== LOC100815384 Carbohydrate-binding-like fold protein, Glycine max [I1NBD7] ==

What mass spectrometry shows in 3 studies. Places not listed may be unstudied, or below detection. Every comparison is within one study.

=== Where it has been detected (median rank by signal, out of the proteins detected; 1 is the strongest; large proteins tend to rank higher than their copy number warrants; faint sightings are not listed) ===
• root; #730 of 5500 (1 study)
• radicle; #930 of 3100 (1 study)
• leaf; #2900 of 7200 (1 study)